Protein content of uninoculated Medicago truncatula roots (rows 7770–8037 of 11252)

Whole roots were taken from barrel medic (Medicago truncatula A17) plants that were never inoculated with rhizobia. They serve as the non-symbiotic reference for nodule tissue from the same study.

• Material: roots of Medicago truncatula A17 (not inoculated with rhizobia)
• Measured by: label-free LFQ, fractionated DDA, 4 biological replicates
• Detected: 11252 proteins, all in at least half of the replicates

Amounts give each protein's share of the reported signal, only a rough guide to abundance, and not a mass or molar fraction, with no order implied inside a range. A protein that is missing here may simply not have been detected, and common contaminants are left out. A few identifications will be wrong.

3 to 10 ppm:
LRR receptor-like kinase (11405211) [G7JBX2]; Rhamnogalacturonate lyase B-like protein (11405460) [G7KGH4]; Beta-galactosidase (11405663) [G7KGA8]; MND1-interacting protein (11405764) [G7JGH0]; 2OG-Fe(II) oxygenase family oxidoreductase (11406189) [G7IH09]; Cystathionine gamma-synthase (11406997) [G7L227]; Putative myosin ATPase (11407286) [G7IR58]; HSP90 co-chaperone (11408847) [G7KQ71]; Putative MEG related family (11410285) [Q2HW15]; BAG family molecular chaperone regulator 5 (11410732) [Q2HT37]; Putative transcription factor TFIIB (11411099) [G7KC98]; Adipose-regulatory protein (Seipin), putative (11411390) [G7L7B8]; Vacuolar fusion protein MON1 homolog (11411455) [G7IRT3]; Kinesin motor catalytic domain protein (11411607) [G7J7R5]; Putative transcription factor WD40-like family (11412425) [G7IJV2].
30S ribosomal protein S9P (11412587) [G7I5B0]; Putative thioredoxin-like, peroxiredoxin-like FAM213/AAED1 protein (11413408) [G7JF90]; Putative transcription factor ssDNA-binding-TF family (11413967) [G7KB19]; Core-2/I-branching enzyme (11414115) [G7IAS1]; Plant/MJB21-3 protein (11414257) [G7I5A2]; NBS-LRR type disease resistance protein (11414307) [G7JUK4]; GTP-binding protein HflX (11414548) [G7I5C6]; GDP-fucose protein O-fucosyltransferase (11415534) [G7JWE6]; 1-acyl-sn-glycerol-3-phosphate acyltransferase (11416103) [G7JXV9]; Transmembrane protein, putative (11416137) [G7KSN0]; Manganese-dependent ADP-ribose/CDP-alcohol diphosphatase (11416144) [G7J480]; Transmembrane 45B-like protein (11416941) [G7K852]; Capsanthin/capsorubin synthase, chromoplast protein (11417046) [G7IHF5]; M-phase phosphoprotein (11417386) [G7IRV6]; RALF (11417972) [B7FMN1].
MAPK phosphatase (11418094) [G7J353]; Pectin lyase superfamily protein (11418613) [G7JS79]; Protein kinase (11418719) [Q2HTW4]; MAP kinase kinase (11418727) [G7KQ07]; 50S ribosomal protein L3P (11419287) [G7J8L6]; Putative transcription factor SBP family (11419827) [G7IA23]; Putative transcription factor WD40-like family (11420033) [G7I2U5]; Import inner membrane translocase subunit TIM22 (11421246) [G7LJ02]; Cell cycle checkpoint control RAD9A-like protein (11421369) [G7KXM9]; Putative mitochondrial carrier protein (11421404) [G7I6F2]; Aspartyl aminopeptidase-like protein, putative (11422363) [G7I369]; BZIP transcription factor (11422619) [G7L8T7]; Putative CTAG/Pcc1 family protein (11423169) [B7FN15]; Early response-like dehydration-protein (11424019) [G7K7B0]; Chitinase (11424867) [G7IDV5].
MAP kinase (11425831) [G7K9T9]; Core-2/I-branching enzyme (11426376) [G7IRB3]; Putative transcription factor C3H family (11427095) [G7KI05]; Probable cytosolic iron-sulfur protein assembly protein CIAO1 homolog (11427181) [G7L636]; Glycoside hydrolase family 1 protein (11427529) [G7KX12]; Putative nucleotide-binding alpha-beta plait domain-containing protein (11427549) [G7J619]; Putative nucleoside-triphosphate phosphatase (11429085) [G7JC10]; Putative alpha/Beta hydrolase (11429289) [G7IDH3]; Histone chaperone ASF1B-like protein (11429307) [G7J8L0]; Putative N-acetylglucosaminyldiphosphodolichol N-acetylglucosaminyltransferase (11429491) [G7JC52]; (R)-specific enoyl-CoA hydratase (11429674) [G7K300]; Localization and RNA pol II promoter Fmp27 domain protein (11429828) [G7J4I8]; Structural maintenance of chromosomes protein (11430889) [G7L8M1]; RBR-type E3 ubiquitin transferase (11431423) [G7IHR6]; 2Fe-2S iron-sulfur cluster-binding domain protein (11432837) [G7I6B2].
Putative monodehydroascorbate reductase (NADH) (11432952) [G7L3W2]; Expansin (11433146) [G7KFU6]; LURP-one-like protein (11433619) [G7KW21]; Plant/K24A2-2 protein (11433955) [G7KIR8]; Lung seven transmembrane receptor family protein (11434446) [G7K640]; Putative SNARE associated golgi family protein (11434957) [G7KDQ4]; Putative ribonuclease Nob1, ribonuclease, PIN domain-containing protein (11435776) [G7LI13]; Uncharacterized protein (11436298) [G7KG86]; MYB transcription factor MYB91 (11436338) [G7IS32]; Cox19-like CHCH family protein (11436832) [G7KVV2]; DNA-directed RNA polymerase II (11437228) [G7KPG3]; Cytochrome P450 family protein (11437333) [G7KUG3]; CHY zinc finger protein (11437429) [G7KMZ7]; Peroxidase (11437724) [G7IQ75]; Histone-lysine N-methyltransferase SUVR2-like protein (11437947) [G7KXF3].
Plastid transcriptionally active protein (11438320) [G7IP39]; Cytochrome P450 family flavone synthase (11438342) [Q0ZM38]; DnaJ heat shock family protein (11438841) [A2Q503]; Esterase/lipase/thioesterase family protein (11438979) [G7KW54]; Putative Band 7 domain-containing protein (11439868) [G7JHI5]; Glycosyltransferase family 92 protein (11440708) [G7J1N7]; Putative transcription factor C3H family (11440909) [G7JUR4]; Putative transcription factor VOZ family (11441253) [G7JUY7]; LRR receptor-like kinase family protein (11441490) [G7JAC3]; Xyloglucan endotransglucosylase/hydrolase (11441778) [G7JD12]; Octicosapeptide/phox/Bem1p domain kinase superfamily protein (11441779) [G7JD19]; Harpin-induced 1 (11442231) [Q1STP6]; Putative nitrite reductase (11442362) [G7K975]; Peptide/nitrate transporter (11442454) [G7JW11]; SET domain-containing protein (11443644) [G7JPI6].
Uncharacterized protein (11445207) [G7JER7]; Lecithin:cholesterol acyltransferase (11445960) [A2Q294]; Alpha/beta hydrolase family protein (11446348) [G7JIH3]; BZIP transcription factor (11446825) [G7KUQ5]; Receptor-like Serine/Threonine-kinase plant (25479500) [A0A072TJ28]; Cytochrome b5-like heme/steroid-binding domain protein (25480204) [A0A072TIW3]; Tyrosine kinase family protein (25480605) [A0A072TGW2]; Transcription initiation factor TFIID subunit-like protein (25481576) [A0A072TD12]; Disease resistance protein (CC-NBS-LRR class) family protein (25481710) [A0A072TCK6]; Embryo defective 2410 protein (25481915) [A0A072VNV3]; Class II knotted-like homeobox protein (25481940) [A0A072VDL5]; Core-2/I-branching enzyme (25482008) [A0A072VD62]; PPR containing plant protein (25482162) [A0A072VEC1]; OTU-like cysteine protease (25483392) [A0A072VIC0]; Putative transcription factor Hap3/NF-YB family (25483846) [A0A072VK96].
Ethylene receptor (25484398) [A0A072VX71]; TPX2 (Targeting protein for Xklp2) family protein (25484626) [A0A072VNL0]; Endonuclease/exonuclease/phosphatase family protein (25484798) [A0A072VYY9]; FAD/NAD(P)-binding oxidoreductase family protein (25484811) [A0A072VNU6]; Putative bromodomain associated domain, transcription factor TFIID, subunit 8 (25485118) [A0A072VQR3]; Biotin/lipoate A/B protein ligase family protein (25485344) [A0A072VQE6]; CwfJ carboxy-terminal 1-like protein (25485437) [A0A072VQQ5]; Chromatin remodeling protein (25485683) [A0A072VRQ7]; DUF640 family protein (25485963) [I3T9J9]; Uncharacterized protein (25486000) [A0A072V461]; AKIN beta2 (25486263) [Q7XYX7]; Putative soyasaponin III rhamnosyltransferase (25486632) [A0A072VHW6]; Lectin kinase family protein (25487002) [A0A072V8H5]; CTC-interacting domain protein (25487066) [A0A072V9E0]; Trehalose-6-phosphate synthase (25487194) [A0A072VK67].
Protein DETOXIFICATION (25487322) [A0A072VKN0]; Putative transcription factor C3H family (25487504) [A0A072VBG9]; Putative Longin-like domain-containing protein (25488137) [B7FI15]; NBS-LRR type disease resistance protein (25488576) [A0A072UUD6]; DCD (Development and cell death) domain protein (25488603) [A0A072UUG0]; DegP protease-like protein (25489281) [A0A072V916]; LRR receptor-like kinase family protein (25490155) [A0A072V405]; Putative sterile alpha motif/pointed domain-containing protein (25491154) [A0A072V1Y3]; Putative Zinc finger, RanBP2-type (25491332) [A0A072UG31]; Enoyl-(Acyl carrier) reductase (25492433) [I3T7Z9]; Dirigent protein (25492801) [A0A072UMB1]; Amidase C869.01-like protein, putative (25492807) [A0A072ULF6]; Electron carrier/iron ion-binding protein, putative (25493568) [A0A072V0D3]; Putative tRNA (Guanosine(18)-2-O)-methyltransferase (25493589) [A0A072UPJ3]; Phosphatidic acid phosphatase (PAP2) family protein (25493615) [I3S5D2].
Putative transcription factor bZIP family (25493855) [A0A072UQN2]; Non-specific lipid-transfer protein (25494404) [A0A072UTH7]; Allyl alcohol dehydrogenase-like protein (25494533) [A0A072UNS2]; Receptor-like kinase plant (25495269) [A0A072U5M8]; 2OG-Fe(II) oxygenase family oxidoreductase (25495430) [A0A072U6Y6]; Proline-rich spliceosome-associated family protein, putative (25495576) [G7ZZ57]; K+ channel tetramerization domain protein (25495839) [A0A072U8Z3]; Beta-D-glucoside glucohydrolase (25495860) [A0A072U752]; Receptor-like protein (25496243) [A0A072U8A9]; Albumin-2 protein (25496332) [A0A072U9L6]; DNA polymerase epsilon subunit (25496685) [A0A072UBG5]; RAB6-interacting protein, putative (25496799) [A0A072UB28]; Aluminum activated malate transporter family protein (25496858) [A0A072UB78]; Putative ribosomal protein S6 (25496957) [A0A072UDJ5]; DNA polymerase (25498091) [A0A072TY09].
Putative transcription factor MYB family (25498766) [A0A072U082]; Beta-amylase (25498898) [A0A072U1V6]; BZIP transcription factor bZIP80 (25498936) [A0A072U2S3]; Arabinose 5-phosphate isomerase, putative (25499271) [A0A072UDP6]; Glycosyltransferase (25499360) [A0A072U3Y2]; Putative transcription factor WD40-like family (25499511) [A0A072U548]; Polyol/monosaccharide transporter 1 (25499895) [G7KIS7]; DEAD-box ATP-dependent RNA helicase family protein (25500710) [A0A072TP89]; Group 1 family glycosyltransferase (25500798) [A0A072TPJ6]; Putative NF-kappa-B-activating protein/UPF0396 (25500833) [A0A072TNN4]; Disease resistance protein (TIR-NBS-LRR class) (25501118) [A0A072U093]; MRPL25 domain-containing protein (25501693) [I3S2Q7]; BEL1-related homeotic protein (25502090) [A0A072TUA6]; Plant synaptotagmin (A0A072TV64); 1-aminocyclopropane-1-carboxylate oxidase (A0A072TX50).
Oxidoreductase/ferric-chelate reductase (A0A072TZ71); Transmembrane amino acid transporter family protein (A0A072TZK5); BZIP transcription factor family protein (A0A072U370); Sphingoid long-chain bases kinase-like protein (A0A072U4Q5); Cyclic nucleotide-gated ion channel-like protein (A0A072U5G5); Kinesin light chain (A0A072U668); Uncharacterized protein (A0A072UAE9); Cyclin 4 (A0A072UF62); Chromodomain helicase-DNA-binding protein (A0A072UG62); Ferredoxin-thioredoxin reductase, catalytic chain (A0A072UGM6); Proton-dependent oligopeptide transport family protein (A0A072UI11); BSD domain protein (A0A072UIT9); DNA-binding protein RHL1, putative (A0A072UM36); Flavin-containing monooxygenase (A0A072UVJ0); COP1-interacting-like protein, putative (A0A072V1D3).
HhH-GPD base excision DNA repair family protein (A0A072V291); Centromere protein O (A0A072V3M1); Phospholipid-transporting ATPase (A0A072V5J0); Putative mitochondrial carrier protein (A0A072V7F3); Putative riboflavin kinase (A0A072VB74); Putative ubiquitinyl hydrolase 1 (A0A072VDC3); DNA-(apurinic or apyrimidinic site) lyase (A0A072VI59); GTP-binding protein TypA/BipA (A0A072VID5); Cystathionine beta-lyase (A0A072VK81); LRR receptor-like kinase (A0A072VNP5); Putative transcription factor Homobox-WOX family (A0A072VS22); Isochorismatase hydrolase family protein (B7FKR8); Putative SNARE associated golgi family protein (B7FLS1); Transcription factor TFIID protein (B7FMY1); Carbon catabolite repressor-like protein (G7I6D2).
Putative primosome PriB/single-strand DNA-binding protein (G7I9F0); Plastid lipid-associated protein (G7IAX8); MAP kinase kinase kinase-like protein (G7IB74); Calcineurin B-like protein 4-1 (G7IB87); Putative nuclease S(1) (G7ID90); Putative sucrose-phosphate phosphatase (G7IDI2); Serine/Threonine-kinase rlckvii-like protein, putative (G7IU78); WAT1-related protein (G7J311); Albumin I (G7J9G6); Nucleolar essential protein (G7JBJ8); Hexosyltransferase (G7JBP7); Golgi SNAP receptor complex member 1 (G7JD87); Disease resistance protein (TIR-NBS-LRR class) (G7JDC6); Translation initiation factor IF-3 (G7JFJ8); Receptor-like kinase (G7JG55).
AT-hook motif nuclear-localized protein (G7JGG3); Ubiquitin family protein (G7JGH8); Nucleotide-diphospho-sugar transferase family protein (G7JIF8); Impaired sucrose induction protein, putative (G7JST9); Putative magnesium protoporphyrin IX methyltransferase (G7JUC5); Putative replication factor A protein (G7JVE0); TRAF-type zinc finger protein (G7JYI6); Putative alcohol dehydrogenase (G7JZ48); Chloride channel protein (G7K2B8); C-4 methylsterol oxidase (G7K2U7); ATP-dependent RNA helicase eIF4A-like protein, putative (G7K6Q5); Dihydrofolate reductase-like protein (G7KBG3); Basic helix loop helix (BHLH) family transcription factor (G7KF31); Disease resistance protein (TIR-NBS-LRR class) (G7KIF6); Glycogen synthase kinase (G7KTQ8).
Peptide transporter (G7KXD3); Protein DETOXIFICATION (G7L2P1); Pectinesterase (G7L7E6); 2OG-Fe(II) oxygenase family oxidoreductase (G7L7G7); Heterogeneous nuclear ribonucleoprotein (G7LCY9); MYB-like transcription factor family protein (G7LJE5); 1,2-dihydroxy-3-keto-5-methylthiopentene dioxygenase (I3SWK2); S-adenosylmethionine-dependent methyltransferase, putative (MTR_0003s0620) [A0A072TLD4]; Rpp4C4, putative (MTR_0006s0160) [A0A072TJ50]; Putative small acidic protein (MTR_1g050510) [G7I7C6]; RING-type E3 ubiquitin transferase (MTR_1g090320) [A0A072VNT9]; Choline/ethanolamine kinase (MTR_1g097850) [G7IAI2]; Ubiquitin-conjugating enzyme E2 (MTR_1g112730) [A0A072VRU4]; Uncharacterized protein (MTR_2g022990) [A0A072V5B2]; Pentatricopeptide (PPR) repeat protein (MTR_2g026635) [A0A072VFP4].
Amino-terminal asparagine amidohydrolase (MTR_2g060820) [G7IJ12]; Myosin family XI heavy chain (MTR_2g062660) [G7IQR6]; LRR receptor-like kinase (MTR_2g072620) [A0A072V9L4]; Ubiquitin carboxyl-terminal hydrolase (MTR_2g087710) [G7IRH1]; Myb/SANT-like DNA-binding domain protein (MTR_2g092960) [G7IU29]; Glycoside hydrolase family 5 protein (MTR_3g009010) [G7IYK6]; LRR and NB-ARC domain disease resistance protein (MTR_3g035940) [G7J117]; LRR and NB-ARC domain disease resistance protein (MTR_3g056320) [G7J227]; Heavy-metal-associated domain protein (MTR_3g072000) [G7J2F4]; Putative translation machinery associated TMA7 (MTR_4g012800) [G7JJD0]; OBP3-responsive protein (MTR_4g125360) [A0A072UTQ2]; ATP synthase, A subunit (MTR_5g022790) [G7JXM0]; Kinesin-like calmodulin-binding protein (MTR_5g025100) [G7K2P2]; TIR-NBS-LRR class disease resistance protein (MTR_5g036240) [G7K5J6]; Disease resistance protein (TIR-NBS-LRR class) (MTR_6g008140) [A0A072U5B3].
Aldo/keto reductase family oxidoreductase (MTR_6g072710) [G7KIH2]; Auxin influx transporter (MTR_7g067450) [G7L6K2]; Putative UAA transporter (MTR_7g076310) [A2Q3P6]; RING-type E3 ubiquitin transferase (MTR_7g097020) [A0A072U494]; Expansin (MTR_7g110990) [G7KVH1]; Peptidylprolyl isomerase (MTR_8g006755) [A0A072TLV5]; Defensin-like protein (MTR_8g012795) [A0A072TL50]; Peroxisomal membrane protein PEX16 (MTR_8g033040) [A0A072TZM5]; Inositol polyphosphate multikinase (MTR_8g039530) [G7LGR8]; Cysteine-rich RLK (Receptor-like kinase) protein (MTR_8g088760) [G7L8V1]; Phosphatidylinositol 3-kinase (pi3k) [Q8GUA6]; Cig3, related (Q2HTS7); 30S ribosomal S16-like protein (rps16-1) [B3IWG1].